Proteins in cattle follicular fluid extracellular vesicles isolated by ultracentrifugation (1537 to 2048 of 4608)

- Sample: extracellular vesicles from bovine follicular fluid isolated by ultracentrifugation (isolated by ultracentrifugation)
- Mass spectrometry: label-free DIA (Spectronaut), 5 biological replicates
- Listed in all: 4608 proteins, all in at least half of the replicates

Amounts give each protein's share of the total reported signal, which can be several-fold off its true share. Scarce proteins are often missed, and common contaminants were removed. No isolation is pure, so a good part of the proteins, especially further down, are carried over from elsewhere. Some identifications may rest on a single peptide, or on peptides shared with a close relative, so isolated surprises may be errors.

gene,description,amount (ppm),found in
CHRDL1,Chordin like 1,35,5/5
A0A4W2CNR7,AP complex mu/sigma subunit domain-containing protein,35,5/5
SEMA3C,Semaphorin-3C,35,5/5
EIF5A,Eukaryotic translation initiation factor 5A,35,5/5
AFDN,"Afadin, adherens junction formation factor",35,5/5
UBE2I,Ubiquitin conjugating enzyme E2 I,35,5/5
CHPF,Hexosyltransferase,35,5/5
VASP,Vasodilator stimulated phosphoprotein,35,5/5
SRPK1,SRSF protein kinase 1,35,5/5
ARL6IP5,PRA1 family protein,35,5/5
MRE11,Double-strand break repair protein,35,5/5
PSMD10,"Proteasome 26S subunit, non-ATPase 10",35,5/5
LOC113891585,Platelet glycoprotein 4,35,5/5
CD14,Monocyte differentiation antigen CD14,35,5/5
ARHGEF28,Rho guanine nucleotide exchange factor 28,35,5/5
NID1,Nidogen 1,35,5/5
BLMH,Bleomycin hydrolase,35,5/5
PSAP,Prosaposin,35,5/5
POLR2C,RNA polymerase II subunit C,35,5/5
WASF2,Wiskott-Aldrich syndrome protein family member,35,5/5
ITGB2,Integrin beta,35,5/5
PHPT1,14 kDa phosphohistidine phosphatase,34,5/5
MZT1,Mitotic spindle organizing protein 1,34,5/5
SYNRG,Synergin gamma,34,5/5
LECT2,Leukocyte cell derived chemotaxin 2,34,5/5
SF3A1,Splicing factor 3a subunit 1,34,5/5
AP3M2,AP-3 complex subunit mu-2,34,5/5
MCUB,GAR1 ribonucleoprotein,34,5/5
FMOD,Fibromodulin,34,5/5
KPNA6,Importin subunit alpha,34,5/5
MACROD1,Mono-ADP ribosylhydrolase 1,34,5/5
LOC113906743,Protein DDI1 homolog 2,34,5/5
CSNK2A1,Casein kinase 2 alpha 1,34,5/5
DOCK1,Dedicator of cytokinesis 1,34,5/5
CHSY1,Hexosyltransferase,34,5/5
LSM2,U6 snRNA-associated Sm-like protein LSm2,34,5/5
CCAR1,Cell division cycle and apoptosis regulator 1,34,5/5
PMM2,Phosphomannomutase,34,5/5
RAP1A,small monomeric GTPase,34,5/5
DNAJC2,DnaJ homolog subfamily C member 2,34,5/5
RBBP4,"RB binding protein 4, chromatin remodeling factor",34,5/5
ARPC1A,Actin related protein 2/3 complex subunit 1A,34,5/5
HERC4,HECT and RLD domain containing E3 ubiquitin protein ligase 4,34,5/5
PRPF38A,Pre-mRNA-splicing factor 38A,34,5/5
VPS52,Vacuolar protein sorting-associated protein 52 homolog,34,5/5
SCPEP1,Carboxypeptidase,34,5/5
SNX1,Sorting nexin-1,34,5/5
FRZB,Secreted frizzled-related protein 3,34,5/5
PLAT,t-plasminogen activator,34,5/5
PAAF1,Proteasomal ATPase associated factor 1,34,5/5
SEC61G,Protein transport protein Sec61 subunit gamma,34,5/5
VPS51,Vacuolar protein sorting-associated protein 51 homolog,34,5/5
AKR1A1,Aldo-keto reductase family 1 member A1,34,5/5
EHD3,EH domain containing 3,34,5/5
PLPP3,Phospholipid phosphatase 3,34,4/5
HDAC6,Histone deacetylase 6,34,5/5
UBL4A,Ubiquitin-like protein 4A,34,5/5
RAE1,Ribonucleic acid export 1,34,5/5
SBDS,Ribosome maturation protein SBDS,34,5/5
MLLT1,MLLT1 super elongation complex subunit,34,4/5
A0A4W2GEQ4,Ubiquitin-like domain-containing protein,34,5/5
PTPRA,Receptor-type tyrosine-protein phosphatase alpha,33,5/5
PPP2R5E,Serine/threonine-protein phosphatase 2A 56 kDa regulatory subunit,33,5/5
TNKS1BP1,Tankyrase 1 binding protein 1,33,5/5
DTX3,E3 ubiquitin-protein ligase,33,3/5
CILP2,Cartilage intermediate layer protein 2,33,5/5
LGMN,Legumain,33,5/5
PSENEN,Gamma-secretase subunit PEN-2,33,4/5
STXBP2,Syntaxin binding protein 2,33,5/5
VPS4B,vesicle-fusing ATPase,33,5/5
XRCC6,X-ray repair cross complementing 6,33,5/5
VAPA,VAMP associated protein A,33,5/5
CSNK2A2,Casein kinase 2 alpha 2,33,5/5
SEC61A1,SEC61 translocon alpha 1 subunit,33,5/5
SMARCA4,"SWI/SNF related, matrix associated, actin dependent regulator of chromatin, subfamily a, member 4",33,5/5
LOC113879069,Beta-hexosaminidase,33,5/5
ELP1,Elongator complex protein 1,33,5/5
DAZAP1,DAZ associated protein 1,33,5/5
TMX1,Thioredoxin related transmembrane protein 1,33,5/5
PAK4,non-specific serine/threonine protein kinase,33,5/5
NCAPH,Condensin complex subunit 2,33,5/5
SRSF5,Serine and arginine rich splicing factor 5,33,5/5
TTC37,Tetratricopeptide repeat domain 37,33,5/5
SARM1,NAD(+) hydrolase SARM1,33,5/5
COPS7B,COP9 signalosome subunit 7B,33,5/5
ROR1,Receptor tyrosine kinase like orphan receptor 1,33,5/5
PFDN5,Prefoldin subunit 5,33,5/5
RTF2,Replication termination factor 2,33,3/5
MOGS,Mannosyl-oligosaccharide glucosidase,33,5/5
C1orf198,Chromosome 1 open reading frame 198,33,5/5
ABI1,Abl interactor 1,33,5/5
CTSZ,cathepsin X,33,4/5
WARS1,"Tryptophan--tRNA ligase, cytoplasmic",33,5/5
LOC113886115,Interferon-induced transmembrane protein 3-like,33,5/5
ATXN2L,Ataxin 2 like,33,5/5
PRCP,Prolylcarboxypeptidase,33,5/5
ELOC,Elongin-C,33,5/5
PTMA,Prothymosin alpha,33,5/5
PLEC,Plectin,33,5/5
AMPD2,AMP deaminase,33,5/5
LOC113903074,Copine-1,33,5/5
LIPC,Hepatic triacylglycerol lipase,33,5/5
IST1,IST1 homolog,33,5/5
BLOC1S2,Biogenesis of lysosomal organelles complex 1 subunit 2,33,5/5
BTF3,Transcription factor BTF3,33,5/5
CRYZ,Crystallin zeta,33,5/5
RAC3,Rac family small GTPase 3,33,5/5
SEC22B,"SEC22 homolog B, vesicle trafficking protein",33,5/5
CTNNBL1,V-set and transmembrane domain containing 2 like,33,5/5
SEC24D,"SEC24 homolog D, COPII coat complex component",33,5/5
CRELD1,protein disulfide-isomerase,33,5/5
NTMT1,N-terminal Xaa-Pro-Lys N-methyltransferase 1,32,5/5
CAST,Calpastatin,32,5/5
OTUD4,ubiquitinyl hydrolase 1,32,5/5
POLR2H,"DNA-directed RNA polymerases I, II, and III subunit RPABC3",32,5/5
SH3GL1,"SH3 domain containing GRB2 like 1, endophilin A2",32,5/5
SCAF8,SR-related CTD associated factor 8,32,5/5
DCAF5,DDB1 and CUL4 associated factor 5,32,4/5
YIPF6,Protein YIPF,32,4/5
EXOC2,Exocyst complex component 2,32,5/5
EEF1AKNMT,EEF1A lysine and N-terminal methyltransferase,32,5/5
FAM114A1,Family with sequence similarity 114 member A1,32,5/5
WDR4,WD repeat domain 4,32,3/5
ETF1,Eukaryotic peptide chain release factor subunit 1,32,5/5
SNRPB,Small nuclear ribonucleoprotein-associated protein,32,5/5
TWF1,Twinfilin actin binding protein 1,32,5/5
RRM1,Ribonucleoside-diphosphate reductase,32,5/5
MAPK14,mitogen-activated protein kinase,32,3/5
ACOT7,Acyl-CoA thioesterase 7,32,5/5
ARHGEF7,Rho guanine nucleotide exchange factor 7,32,5/5
PRPF31,U4/U6 small nuclear ribonucleoprotein Prp31,32,5/5
EMG1,EMG1 N1-specific pseudouridine methyltransferase,32,5/5
NECTIN2,Nectin cell adhesion molecule 2,32,5/5
LARP7,La-related protein 7,32,5/5
ZDHHC14,Palmitoyltransferase,32,4/5
FMNL1,Formin like 1,32,4/5
FAF1,Fas associated factor 1,32,5/5
TTC38,Tetratricopeptide repeat protein 38,32,5/5
NUP93,Nuclear pore complex protein Nup93,32,5/5
ATP6V0A1,V-type proton ATPase subunit a,32,5/5
FHIP2A,Family with sequence similarity 160 member B1,32,5/5
MLEC,Malectin,32,5/5
CAP2,Adenylyl cyclase-associated protein,32,5/5
HSPA14,Heat shock protein family A (Hsp70) member 14,32,5/5
TECR,very-long-chain enoyl-CoA reductase,32,5/5
CSRP2,Cysteine and glycine rich protein 2,32,5/5
PREB,Prolactin regulatory element-binding protein,32,5/5
TLE1,"TLE family member 1, transcriptional corepressor",32,5/5
TBC1D17,TBC1 domain family member 17,32,5/5
NAA50,"N(alpha)-acetyltransferase 50, NatE catalytic subunit",32,5/5
GNA13,G protein subunit alpha 13,32,5/5
KDM1A,Lysine-specific histone demethylase,32,5/5
LARGE2,LARGE xylosyl- and glucuronyltransferase 2,32,5/5
GLRX3,Glutaredoxin 3,32,5/5
CFD,Complement factor D,32,5/5
PFKP,ATP-dependent 6-phosphofructokinase,31,5/5
GNS,N-acetylglucosamine-6-sulfatase,31,5/5
DENND4C,DENN domain containing 4C,31,5/5
PPIL1,Peptidyl-prolyl cis-trans isomerase,31,5/5
PLSCR3,Phospholipid scramblase,31,5/5
CISD2,CDGSH iron-sulfur domain-containing protein 2,31,5/5
UCHL1,Ubiquitin carboxyl-terminal hydrolase,31,5/5
SMARCC2,"SWI/SNF related, matrix associated, actin dependent regulator of chromatin subfamily c member 2",31,5/5
VPS28,Vacuolar protein sorting-associated protein 28 homolog,31,5/5
TRANK1,Tetratricopeptide repeat and ankyrin repeat containing 1,31,5/5
NAGA,Alpha-galactosidase,31,5/5
FOXL2,Forkhead box protein L2,31,5/5
VPS11,Vacuolar protein sorting-associated protein 11 homolog,31,5/5
VPS33B,VPS33B late endosome and lysosome associated,31,5/5
EXOSC1,Exosome component 1,31,5/5
FCHO2,FCH and mu domain containing endocytic adaptor 2,31,5/5
PTGR2,Prostaglandin reductase 2,31,5/5
VPS37B,VPS37B subunit of ESCRT-I,31,5/5
EIF4G1,Eukaryotic translation initiation factor 4 gamma 1,31,5/5
CSNK1A1,Casein kinase 1 alpha 1,31,5/5
LOC113892977,"Lysozyme C, milk isozyme",31,5/5
PRMT6,Protein arginine methyltransferase 6,31,4/5
VPS8,VPS8 subunit of CORVET complex,31,5/5
CCDC93,Coiled-coil domain-containing protein 93,31,5/5
UCK2,Uridine-cytidine kinase,31,5/5
SUN2,Sad1 and UNC84 domain containing 2,31,5/5
SLC44A2,Choline transporter-like protein,31,5/5
MYEF2,Myelin expression factor 2,31,5/5
VPS13C,Vacuolar protein sorting 13 homolog C,31,5/5
PSMD9,26S proteasome non-ATPase regulatory subunit 9,31,5/5
SSR1,Translocon-associated protein subunit alpha,31,5/5
MTAP,S-methyl-5'-thioadenosine phosphorylase,31,5/5
DCHS1,Dachsous cadherin-related 1,31,5/5
MPZL1,Myelin protein zero like 1,31,5/5
CAPRIN1,Cell cycle associated protein 1,31,5/5
RABGGTA,Geranylgeranyl transferase type-2 subunit alpha,31,5/5
AGO2,Protein argonaute-2,31,5/5
LAMB2,Laminin subunit beta 2,31,5/5
DDX41,RNA helicase,31,5/5
LOC113891147,Putative RNA-binding protein Luc7-like 2,31,5/5
QDPR,Quinoid dihydropteridine reductase,31,5/5
ACSS1,propionate--CoA ligase,31,4/5
KIAA0319L,KIAA0319 like,30,5/5
PCMT1,Protein-L-isoaspartate O-methyltransferase,30,5/5
PIK3C2A,Phosphatidylinositol-4-phosphate 3-kinase catalytic subunit type 2 alpha,30,5/5
ABR,Active breakpoint cluster region-related protein,30,5/5
PLOD3,procollagen-lysine 5-dioxygenase,30,5/5
XDH,Xanthine dehydrogenase/oxidase,30,5/5
PGAM5,"PGAM family member 5, mitochondrial serine/threonine protein phosphatase",30,5/5
OSTC,Oligosaccharyltransferase complex subunit,30,5/5
IGSF3,Immunoglobulin superfamily member 3,30,5/5
RPA2,Replication protein A2,30,5/5
POLR2A,DNA-directed RNA polymerase subunit,30,5/5
POLR2B,DNA-directed RNA polymerase subunit beta,30,5/5
JAM3,Junctional adhesion molecule 3,30,5/5
CFAP20,Cilia and flagella associated protein 20,30,5/5
PPP1R12C,Protein phosphatase 1 regulatory subunit,30,5/5
STX12,Syntaxin 12,30,5/5
PDXDC1,Pyridoxal dependent decarboxylase domain containing 1,30,5/5
TLCD4,Transmembrane protein 56-like,30,5/5
VPS45,Vacuolar protein sorting 45 homolog,30,5/5
IRF3,Interferon regulatory factor 3,30,4/5
PRXL2B,Peroxiredoxin like 2B,30,5/5
CD47,Leukocyte surface antigen CD47,30,5/5
EIF4E2,Eukaryotic translation initiation factor 4E family member 2,30,5/5
LMNB1,Lamin B1,30,5/5
VPS33A,VPS33A core subunit of CORVET and HOPS complexes,30,5/5
VPS16,Vacuolar protein sorting-associated protein 16 homolog,30,5/5
TAGLN2,Transgelin,30,5/5
MED17,Mediator of RNA polymerase II transcription subunit 17,30,4/5
IGFBP4,Insulin-like growth factor-binding protein 4,30,5/5
S100A13,S100 calcium binding protein A13,30,5/5
CTNNA1,Catenin alpha 1,30,5/5
RBM14,RNA binding motif protein 14,30,5/5
PBXIP1,PBX homeobox interacting protein 1,30,5/5
DCTPP1,dCTP pyrophosphatase 1,30,5/5
IFIT5,Interferon induced protein with tetratricopeptide repeats 5,30,5/5
RPAP3,RNA polymerase II associated protein 3,30,5/5
LPL,Lipoprotein lipase,30,5/5
TMEM165,GDT1 family protein,30,5/5
CDK5,Cyclin dependent kinase 5,30,5/5
NCBP3,Nuclear cap-binding protein subunit 3,30,3/5
STRAP,Serine/threonine kinase receptor associated protein,30,5/5
EPB41L2,Erythrocyte membrane protein band 4.1 like 2,30,5/5
EIF5B,Eukaryotic translation initiation factor 5B,30,5/5
PUM1,Pumilio RNA binding family member 1,30,5/5
POLR1C,DNA-directed RNA polymerases I and III subunit RPAC1,30,5/5
ARMCX3,Armadillo repeat containing X-linked 3,30,5/5
ITGB3,Integrin beta,30,5/5
VCAM1,Vascular cell adhesion protein 1-like,30,5/5
PLCB4,"1-phosphatidylinositol 4,5-bisphosphate phosphodiesterase",30,5/5
DTX3L,E3 ubiquitin-protein ligase,30,4/5
SCAMP4,Secretory carrier-associated membrane protein,30,5/5
NCAM1,Neural cell adhesion molecule 1,29,5/5
PACS1,Phosphofurin acidic cluster sorting protein 1,29,5/5
NSUN2,tRNA (cytosine(34)-C(5))-methyltransferase,29,5/5
STX4,Syntaxin 4,29,5/5
ANKFY1,Ankyrin repeat and FYVE domain containing 1,29,5/5
PPIH,Peptidyl-prolyl cis-trans isomerase,29,5/5
MVD,Diphosphomevalonate decarboxylase,29,5/5
SUCLG2,Succinate--CoA ligase,29,5/5
NAA10,N-terminal amino-acid N(alpha)-acetyltransferase NatA,29,5/5
CENPV,Centromere protein V,29,5/5
HSD17B11,Hydroxysteroid 17-beta dehydrogenase 13,29,5/5
MYL4,Myosin light chain 4,29,5/5
SORD,Sorbitol dehydrogenase,29,5/5
ITGB5,Integrin beta,29,5/5
MAP2K4,Mitogen-activated protein kinase kinase 4,29,5/5
FBXW8,F-box and WD repeat domain containing 8,29,5/5
FERMT1,Fermitin family member 1,29,3/5
MINDY1,Ubiquitin carboxyl-terminal hydrolase,29,5/5
FAM126A,Family with sequence similarity 126 member A,29,5/5
LRSAM1,Leucine rich repeat and sterile alpha motif containing 1,29,5/5
CASK,Calcium/calmodulin dependent serine protein kinase,29,5/5
COLGALT1,Collagen beta(1-O)galactosyltransferase 1,29,5/5
PPA1,inorganic diphosphatase,29,5/5
ANTXR2,Anthrax toxin receptor,29,5/5
CCN1,Cellular communication network factor 1,29,5/5
RIC8A,Synembryn,29,5/5
COG8,Conserved oligomeric Golgi complex subunit 8,29,5/5
HIP1,Huntingtin interacting protein 1,29,5/5
DNAJC3,DnaJ heat shock protein family (Hsp40) member C3,29,5/5
CD276,CD276 molecule,29,5/5
ESYT1,Extended synaptotagmin 1,29,5/5
PTGES2,Prostaglandin E synthase 2,29,5/5
DNAJB1,DnaJ heat shock protein family (Hsp40) member B1,29,5/5
PKDCC,"Protein kinase domain containing, cytoplasmic",29,5/5
SIRT2,Sirtuin 2,29,4/5
ESYT2,Extended synaptotagmin 2,29,5/5
SLC52A2,Riboflavin transporter,29,5/5
AOX1,Aldehyde oxidase 1,29,5/5
HSPA4L,Heat shock protein family A (Hsp70) member 4 like,29,5/5
CSN1S1,Alpha-S1-casein,29,4/5
RPS6KA3,Ribosomal protein S6 kinase,29,5/5
DPYD,Dihydropyrimidine dehydrogenase,29,5/5
AVEN,Apoptosis and caspase activation inhibitor,29,5/5
HMGB1,High mobility group box 1,29,5/5
NDRG3,NDRG family member 3,29,5/5
LYZL6,Lysozyme like 6,29,5/5
F12,Coagulation factor XII,29,5/5
SRGAP1,SLIT-ROBO Rho GTPase activating protein 1,29,5/5
SERINC1,Serine incorporator 1,29,5/5
LAMA1,Laminin subunit alpha 1,29,5/5
SNX9,Sorting nexin 9,29,5/5
OLFML1,Olfactomedin like 1,29,5/5
RBPJ,Recombination signal binding protein for immunoglobulin kappa J region,29,5/5
ERAP2,Aminopeptidase,29,5/5
NDRG2,Protein NDRG2,29,5/5
STT3A,dolichyl-diphosphooligosaccharide--protein glycotransferase,29,5/5
ATE1,Arginyl-tRNA--protein transferase 1,29,5/5
MTA2,Metastasis associated 1 family member 2,29,5/5
GPX8,Glutathione peroxidase,28,5/5
SBF1,SET binding factor 1,28,5/5
LAMB1,Laminin subunit beta 1,28,5/5
TMEM87A,Transmembrane protein 87A,28,5/5
ASAP2,"ArfGAP with SH3 domain, ankyrin repeat and PH domain 2",28,4/5
MINDY3,Ubiquitin carboxyl-terminal hydrolase MINDY,28,5/5
ENTPD6,Ectonucleoside triphosphate diphosphohydrolase 6,28,5/5
JUP,Junction plakoglobin,28,5/5
TBCC,Tubulin folding cofactor C,28,5/5
SORL1,Sortilin-related receptor,28,5/5
ILKAP,ILK associated serine/threonine phosphatase,28,5/5
MYO5A,Myosin VA,28,5/5
SCRIB,Scribble planar cell polarity protein,28,5/5
DOCK9,Dedicator of cytokinesis 9,28,5/5
XYLT1,protein xylosyltransferase,28,5/5
CDK2,Cyclin dependent kinase 2,28,5/5
CUL4A,Cullin 4A,28,5/5
STX3,Syntaxin 3,28,5/5
AARSD1,Alanyl-tRNA synthetase domain containing 1,28,5/5
LOC113904343,Prothymosin alpha-like,28,5/5
EHD2,EH domain containing 2,28,5/5
BRCC3,Lys-63-specific deubiquitinase,28,5/5
FXR1,RNA-binding protein FXR1,28,5/5
GET4,Guided entry of tail-anchored proteins factor 4,28,5/5
SLC12A7,Solute carrier family 12 member 7,28,5/5
DCAF7,DDB1 and CUL4 associated factor 7,28,5/5
RELN,Reelin,28,5/5
EGFLAM,"EGF like, fibronectin type III and laminin G domains",28,5/5
FKBP3,peptidylprolyl isomerase,28,5/5
TMEM106B,Transmembrane protein 106B,28,5/5
FBXO22,F-box protein 22,28,5/5
CLNS1A,Methylosome subunit pICln,28,5/5
PCNP,PEST proteolytic signal-containing nuclear protein,28,5/5
H1-1,"H1.1 linker histone, cluster member",28,5/5
LOC113906936,Membrane cofactor protein,28,5/5
EPS15L1,Epidermal growth factor receptor pathway substrate 15 like 1,28,5/5
ELMO2,Engulfment and cell motility 2,28,5/5
PRXL2A,Peroxiredoxin like 2A,28,5/5
TUBGCP6,Tubulin gamma complex associated protein 6,28,5/5
PSME3,Proteasome activator subunit 3,28,5/5
BAZ1B,Bromodomain adjacent to zinc finger domain 1B,28,5/5
ANGPTL2,Angiopoietin like 2,28,5/5
ATXN10,Ataxin-10,28,5/5
LOC113881567,"BOLA class I histocompatibility antigen, alpha chain BL3-7-like",28,5/5
CNOT7,poly(A)-specific ribonuclease,28,5/5
VCPIP1,ubiquitinyl hydrolase 1,28,5/5
FAM3C,FAM3 metabolism regulating signaling molecule C,28,5/5
ACSBG1,Acyl-CoA synthetase bubblegum family member 1,28,5/5
BCAP31,B-cell receptor-associated protein,28,5/5
TUFM,Elongation factor Tu,28,5/5
RAI14,Retinoic acid induced 14,28,5/5
RFC2,Replication factor C subunit 2,28,5/5
IER3IP1,Immediate early response 3-interacting protein 1,28,5/5
MYBBP1A,MYB binding protein 1a,28,5/5
MGMT,Methylated-DNA--protein-cysteine methyltransferase,28,5/5
EFL1,Elongation factor like GTPase 1,28,5/5
HMGCS1,Hydroxymethylglutaryl-CoA synthase,28,5/5
CARS1,cysteine--tRNA ligase,28,5/5
EZR,Ezrin,28,5/5
LOC113900915,Potassium voltage-gated channel interacting protein 3,28,5/5
CTHRC1,Collagen triple helix repeat containing 1,28,4/5
MEMO1,Protein MEMO1,28,5/5
DPY30,Dpy-30 histone methyltransferase complex regulatory subunit,28,5/5
ETFB,Electron transfer flavoprotein subunit beta,28,5/5
NAPB,NSF attachment protein beta,28,5/5
FIP1L1,Pre-mRNA 3'-end-processing factor FIP1,28,5/5
EXOC8,Exocyst complex component 8,28,5/5
MX1,MX dynamin like GTPase 1,27,5/5
TSPAN13,Tetraspanin 13,27,4/5
TNPO3,Transportin 3,27,5/5
IDUA,Alpha-L-iduronidase,27,5/5
ZDHHC13,Palmitoyltransferase,27,5/5
TSC22D4,TSC22 domain family member 4,27,5/5
HMGN1,High mobility group nucleosome binding domain 1,27,5/5
PGM2,"phosphoglucomutase (alpha-D-glucose-1,6-bisphosphate-dependent)",27,5/5
NUP88,Nucleoporin 88,27,5/5
EIF5,Eukaryotic translation initiation factor 5,27,5/5
SOGA1,"Suppressor of glucose, autophagy associated 1",27,5/5
RALBP1,RalA binding protein 1,27,5/5
RIOX2,Bifunctional lysine-specific demethylase and histidyl-hydroxylase,27,5/5
TOP3B,DNA topoisomerase,27,5/5
CPSF1,Cleavage and polyadenylation specific factor 1,27,5/5
TMEM63B,Transmembrane protein 63B,27,5/5
ATM,Serine-protein kinase ATM,27,5/5
PEF1,Penta-EF-hand domain containing 1,27,5/5
CCDC6,Coiled-coil domain containing 6,27,5/5
RCN3,Reticulocalbin 3,27,5/5
SLC25A3,Solute carrier family 25 member 3,27,5/5
CAPN1,Calpain 1,27,5/5
MYL9,Myosin light chain 9,27,5/5
STRN,Striatin,27,5/5
CBL,E3 ubiquitin-protein ligase CBL,27,5/5
XRCC1,X-ray repair cross complementing 1,27,5/5
COL5A3,Collagen type V alpha 3 chain,27,5/5
XPNPEP1,X-prolyl aminopeptidase 1,27,5/5
ARL2,ADP-ribosylation factor-like protein 2,27,5/5
EIF4G2,Eukaryotic translation initiation factor 4 gamma 2,27,5/5
CYSTM1,Cysteine-rich and transmembrane domain-containing protein 1,27,5/5
MAPT,Microtubule-associated protein,27,5/5
RAD21,RAD21 cohesin complex component,27,5/5
NAE1,NEDD8-activating enzyme E1 regulatory subunit,27,5/5
USP10,Ubiquitin carboxyl-terminal hydrolase,27,5/5
ITGA3,Integrin subunit alpha 3,27,5/5
MYOC,Myocilin,27,5/5
PGP,Phosphoglycolate phosphatase,27,5/5
GRB7,Receptor protein-tyrosine kinase,27,5/5
SCARB1,Scavenger receptor class B member 1,27,5/5
COL1A1,Collagen type I alpha 1 chain,27,5/5
RHOG,Ras homolog family member G,27,5/5
SCAMP1,Secretory carrier-associated membrane protein,27,5/5
COL4A1,Collagen type IV alpha 1 chain,27,5/5
STUB1,STIP1 homology and U-box containing protein 1,27,5/5
SNAP29,Synaptosome associated protein 29,27,5/5
EML1,EMAP like 1,27,5/5
VAMP8,Vesicle associated membrane protein 8,27,5/5
THOC1,THO complex 1,27,5/5
KPNA1,Karyopherin subunit alpha 1,27,5/5
LFNG,"Beta-1,3-N-acetylglucosaminyltransferase",27,5/5
LOC113877699,E3 ubiquitin-protein ligase RNF213-like,27,5/5
VPS18,Vacuolar protein sorting-associated protein 18 homolog,27,5/5
GLCE,heparosan-N-sulfate-glucuronate 5-epimerase,27,5/5
RFC4,Replication factor C subunit 4,27,5/5
DSP,Desmoplakin,27,5/5
CELF1,CUGBP Elav-like family member 1,27,5/5
TMEM33,Transmembrane protein 33,27,5/5
TBC1D15,TBC1 domain family member 15,27,5/5
ECM2,Extracellular matrix protein 2,27,5/5
TRAPPC8,Trafficking protein particle complex 8,27,5/5
PDLIM1,PDZ and LIM domain 1,27,5/5
NEMF,Nuclear export mediator factor,27,5/5
UBE4A,Ubiquitin conjugation factor E4,27,5/5
GSTO1,Glutathione-dependent dehydroascorbate reductase,27,5/5
TRIM3,RING-type E3 ubiquitin transferase,27,5/5
CTR9,"CTR9 homolog, Paf1/RNA polymerase II complex component",27,5/5
HOMER3,Homer scaffold protein 3,27,5/5
GBF1,Golgi brefeldin A resistant guanine nucleotide exchange factor 1,27,5/5
DYNC2H1,Dynein cytoplasmic 2 heavy chain 1,26,5/5
CHI3L1,Chitinase 3 like 1,26,5/5
MTARC1,Mitochondrial amidoxime reducing component 2,26,5/5
MTREX,Mtr4 exosome RNA helicase,26,5/5
TMEM43,Transmembrane protein 43,26,5/5
MAGT1,Magnesium transporter 1,26,5/5
FKBP2,peptidylprolyl isomerase,26,5/5
GRB14,Growth factor receptor bound protein 14,26,5/5
TRMT5,tRNA (guanine(37)-N1)-methyltransferase,26,4/5
GAK,Cyclin G associated kinase,26,5/5
TIAL1,TIA1 cytotoxic granule associated RNA binding protein like 1,26,5/5
RNASEH2A,Ribonuclease,26,5/5
LAGE3,L antigen family member 3,26,4/5
GNAI1,G protein subunit alpha i1,26,5/5
FLOT2,Flotillin,26,5/5
EXOC5,Exocyst complex component 5,26,5/5
CRKL,"CRK like proto-oncogene, adaptor protein",26,5/5
LOC113891064,TRPM8 channel-associated factor 1,26,5/5
APOB,Apolipoprotein B,26,5/5
A0A4W2H6Z2,Kinesin-like protein,26,5/5
PCYOX1,Prenylcysteine oxidase 1,26,5/5
GALNS,Adenine phosphoribosyltransferase,26,5/5
PPP3CA,Serine/threonine-protein phosphatase,26,5/5
CHERP,Calcium homeostasis endoplasmic reticulum protein,26,5/5
PM20D1,Peptidase M20 domain containing 1,26,5/5
IGF1R,Tyrosine-protein kinase receptor,26,5/5
SEC24A,"SEC24 homolog A, COPII coat complex component",26,5/5
POGLUT2,Protein O-glucosyltransferase 2,26,5/5
SNX27,Sorting nexin 27,26,5/5
AQR,RNA helicase aquarius,26,5/5
TBCB,Tubulin folding cofactor B,26,5/5
B3GNT3,Hexosyltransferase,26,5/5
LTN1,E3 ubiquitin-protein ligase listerin,26,5/5
SRP9,Signal recognition particle 9 kDa protein,26,5/5
TMA16,Translation machinery-associated protein 16,26,5/5
ERCC6L,"ERCC excision repair 6 like, spindle assembly checkpoint helicase",26,5/5
ATP6V1F,V-type proton ATPase subunit F,26,5/5
CORO1C,Coronin,26,5/5
SLAIN2,SLAIN motif family member 2,26,5/5
CIT,non-specific serine/threonine protein kinase,26,5/5
VGF,VGF nerve growth factor inducible,26,5/5
SAE1,SUMO1 activating enzyme subunit 1,26,5/5
CBX3,Chromobox 3,26,5/5
BABAM2,BRISC and BRCA1-A complex member 2,26,5/5
RHOT2,Mitochondrial Rho GTPase,26,5/5
API5,Apoptosis inhibitor 5,26,5/5
LOC113900017,Purine nucleoside phosphorylase,26,5/5
PCYOX1L,Prenylcysteine oxidase 1 like,26,5/5
RAB4B,Ras-related protein Rab-4,26,5/5
YIF1A,Protein YIF1,26,4/5
ATP2A2,Calcium-transporting ATPase,26,5/5
HRAS,"HRas proto-oncogene, GTPase",26,5/5
ANP32A,Acidic leucine-rich nuclear phosphoprotein 32 family member,25,5/5
GPR107,G protein-coupled receptor 107,25,5/5
ALDH16A1,Aldehyde dehydrogenase family 16 member A1,25,5/5
EPPK1,Epiplakin 1,25,5/5
SF3A2,Splicing factor 3a subunit 2,25,5/5
NUDT21,Cleavage and polyadenylation specificity factor subunit 5,25,5/5
SUPT6H,Transcription elongation factor spt6,25,5/5
CAVIN1,Caveolae associated protein 1,25,5/5
NQO2,N-ribosyldihydronicotinamide:quinone reductase 2,25,5/5
SF3B6,Splicing factor 3b subunit 6,25,5/5
WDR11,WD repeat domain 11,25,5/5
ADNP,Dolichol-phosphate mannosyltransferase subunit 1,25,5/5
EEF1A2,Elongation factor 1-alpha,25,5/5
GALC,Galactocerebrosidase,25,5/5
FLNB,Filamin B,25,5/5
GALM,Aldose 1-epimerase,25,5/5
PPP1CC,Serine/threonine-protein phosphatase,25,5/5
TM9SF1,Transmembrane 9 superfamily member,25,5/5